DERA (Deoxyribose-phosphate aldolase), Bos taurus

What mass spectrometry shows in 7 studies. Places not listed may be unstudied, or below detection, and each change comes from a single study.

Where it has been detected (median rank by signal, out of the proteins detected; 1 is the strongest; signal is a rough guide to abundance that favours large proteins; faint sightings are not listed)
* kidney | rank 710 of 5200 (1 study)
* MDBK cells | rank 1200 of 3100 (1 study)
* MDBK cells (Bos taurus with Caprine alphaherpesvirus 1) | rank 1300 of 3100 (1 study)
* peripheral blood lymphocytes | rank 1200 of 1900 (1 study)
* arcuate nucleus | rank 2100 of 4300 (1 study)
* rumen epithelium | rank 2000 of 3000 (1 study)
* anterior pituitary | rank 2400 of 3800 (1 study)
* myoblasts | rank 3000 of 4800 (1 study)